Bacillus subtilis ahpC (Alkyl hydroperoxide reductase C)

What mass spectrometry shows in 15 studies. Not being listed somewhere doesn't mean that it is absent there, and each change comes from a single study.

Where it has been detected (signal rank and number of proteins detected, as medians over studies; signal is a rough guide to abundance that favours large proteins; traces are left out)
pellicle biofilm	no. 51 of 2500 (1 study)
spores and germinating cells	no. 49 of 1500 (1 study)
cultured cells	no. 67 of 1600 (9 studies, middle half 34 to 95)
spores	no. 86 of 1500 (2 studies, 67 to 100)

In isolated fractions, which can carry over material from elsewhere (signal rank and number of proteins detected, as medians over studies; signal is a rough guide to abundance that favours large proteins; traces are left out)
cultured cells, cytosol	no. 2 of 930 (2 studies, 1 to 4)
cultured cells, soluble fraction	no. 8 of 1700 (1 study)

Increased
Bacillus subtilis PY79 wild-type cells; 3% ethanol (60 min) vs untreated: 3.7-fold (n=3)
Bacillus subtilis PY79 cells with clean deletion of rsbRA-rsbS and all other stressosome components; 3% ethanol (60 min) vs untreated, in stressosome deletion strain: 3.6-fold (n=3)
Bacillus subtilis PY79 cells with stop codons in rsbRA and rsbS and deletion of other stressosome components; 3% ethanol (60 min) vs untreated, in rsbRA/rsbS stop-codon strain: 4.4-fold (n=3)
Bacillus subtilis cultures grown in LB medium at 37 °C; 15 min at 54 °C vs before heat shock, wild type: 2-fold (n=3)
Bacillus subtilis cultures grown in LB medium at 37 °C; 15 min at 54 °C vs before heat shock, ymcA deletion: 2-fold (n=3)
Bacillus subtilis cultures grown in LB medium at 37 °C; 30 min at 54 °C vs before heat shock, ymcA deletion: 2.3-fold (n=3)
Bacillus subtilis cultures grown in LB medium at 37 °C; 60 min at 54 °C vs before heat shock, ymcA deletion: 1.7-fold (n=3)
Bacillus subtilis 168 cells grown in LB; transition phase vs late exponential phase, wild type: 2-fold (n=4)
pellicle biofilm of Bacillus subtilis NCIB 3610; 20 h vs 8 h of biofilm growth: 1.9-fold (n=3)
pellicle biofilm of Bacillus subtilis NCIB 3610; 32 h vs 8 h of biofilm growth: 2.1-fold (n=3)